DUF2428 domain-containing protein (SD09067p) in Drosophila melanogaster

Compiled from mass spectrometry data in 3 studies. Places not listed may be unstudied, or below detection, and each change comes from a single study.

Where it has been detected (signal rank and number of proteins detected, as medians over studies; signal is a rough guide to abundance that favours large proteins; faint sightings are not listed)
• S2R+ cells — #1800 of 4200 (1 study)
• prepupa — #3900 of 6900 (1 study)

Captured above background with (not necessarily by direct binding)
• formaldehyde crosslinked vs non-crosslinked [oligo-dT polyA+ RNA pull-downs from Drosophila S2 cells]: quantified only in FA (n=3)